F7GMK4, Ig-like domain-containing protein in Macaca mulatta

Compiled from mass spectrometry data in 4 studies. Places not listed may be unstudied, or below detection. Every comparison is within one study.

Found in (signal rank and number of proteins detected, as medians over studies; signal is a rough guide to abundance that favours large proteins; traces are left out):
- aqueous humor  rank 13 of 170 (1 study)
- duodenum  rank 82 of 5900 (1 study)
- femoral vein  rank 71 of 3300 (1 study)
- ovary  rank 120 of 4400 (1 study)
- aortic arch  rank 130 of 4800 (1 study)
- femoral artery  rank 150 of 3500 (1 study)
- thymus  rank 280 of 6800 (1 study)
- thyroid gland  rank 250 of 5000 (1 study)
- uterus  rank 260 of 4800 (1 study)
- fallopian tube  rank 310 of 6400 (1 study)
- seminal plasma  rank 160 of 1600 (1 study)
- heart  rank 260 of 3300 (1 study)
- lung  rank 360 of 6200 (1 study)
- pituitary gland  rank 470 of 7200 (1 study)
- skin of back  rank 580 of 5300 (1 study)
- liver  rank 590 of 4900 (1 study)
- spleen  rank 810 of 6400 (1 study)
- adrenal gland  rank 1300 of 7100 (1 study)
- carotid artery  rank 1200 of 4500 (1 study)
- hippocampus  rank 1500 of 5800 (1 study)
- hypothalamus  rank 2000 of 6100 (1 study)
- frontal pole  rank 2000 of 6000 (1 study)

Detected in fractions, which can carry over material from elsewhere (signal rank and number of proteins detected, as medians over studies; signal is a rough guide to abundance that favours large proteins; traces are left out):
- amniotic fluid, depleted of abundant proteins  rank 97 of 1300 (1 study)

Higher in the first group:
- rejection ongoing vs surviving non-rejected graft, in aqueous humor of rhesus macaques with porcine corneal xenografts: 1.9x (n=5)
- graft rejection vs surviving non-rejected graft, in aqueous humor of rhesus macaques with porcine corneal xenografts: 1.8x (n=5)
- elderly (23-27 years) vs juvenile (3 years), in ovary of female rhesus macaques: 2.8x (n=4)

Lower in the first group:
- gestation day 110 vs day 85, in albumin-depleted amniotic fluid from pregnant rhesus macaques: 1.6x (n=7)